Title: APOD, Apolipoprotein D, Equus caballus

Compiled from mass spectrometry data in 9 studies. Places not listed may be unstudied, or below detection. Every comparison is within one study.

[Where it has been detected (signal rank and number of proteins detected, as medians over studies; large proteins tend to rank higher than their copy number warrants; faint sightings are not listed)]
• blood serum	no. 6 of 66 (1 study)
• synovial fluid	no. 110 of 420 (2 studies, 100 to 120)
• articular cartilage	no. 330 of 3000 (1 study)
• blood plasma	no. 77 of 130 (1 study)
• dental pulp	no. 270 of 880 (1 study)
• common digital extensor tendon	no. 750 of 3800 (1 study)
• deep digital flexor tendon	no. 900 of 3900 (1 study)
• superficial digital flexor tendon	no. 1000 of 4600 (1 study)
• endometrium	no. 990 of 2000 (1 study)

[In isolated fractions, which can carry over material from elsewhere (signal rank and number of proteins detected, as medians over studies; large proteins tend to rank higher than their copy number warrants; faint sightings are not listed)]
• blood plasma, depleted of abundant proteins	no. 120 of 930 (1 study)
• synovial fluid, depleted of abundant proteins	no. 77 of 280 (1 study)